Canis lupus SPTBN1, Spectrin beta chain

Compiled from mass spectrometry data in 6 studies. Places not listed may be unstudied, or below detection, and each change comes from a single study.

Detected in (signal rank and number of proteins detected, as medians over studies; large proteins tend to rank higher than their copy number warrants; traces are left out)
* mammary tumor: #41 of 2000 (1 study)
* MDCK cells (Canis lupus familiaris with Influenza A virus): #51 of 1300 (1 study)
* SI-6 cells (Canis lupus familiaris with Influenza A virus): #54 of 1300 (1 study)
* endothelial colony-forming cells: #420 of 7200 (1 study)

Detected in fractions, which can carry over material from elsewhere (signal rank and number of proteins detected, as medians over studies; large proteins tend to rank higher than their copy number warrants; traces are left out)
* adipose-derived mesenchymal stem cells, culture medium: #62 of 770 (1 study)
* MDCK cells, extracellular vesicles: #75 of 570 (1 study)
* distal colon, mucus: #460 of 3600 (1 study)
* cecum, mucus: #520 of 2700 (1 study)
* proximal colon, mucus: #560 of 3200 (1 study)
* ileum, mucus: #800 of 3100 (1 study)